At2g43720 At2g43720/F18O19.17 in Arabidopsis thaliana [A0A178VW92]

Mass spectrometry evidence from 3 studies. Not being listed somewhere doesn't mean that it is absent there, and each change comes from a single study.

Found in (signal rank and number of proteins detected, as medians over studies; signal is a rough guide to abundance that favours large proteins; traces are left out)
- cultured cells	rank 1000 of 2800 (1 study)
- seed	rank 3700 of 7800 (1 study)

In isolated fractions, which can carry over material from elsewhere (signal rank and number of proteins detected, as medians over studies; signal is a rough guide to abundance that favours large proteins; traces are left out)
- cell suspension culture, soluble fraction	rank 1100 of 6000 (1 study)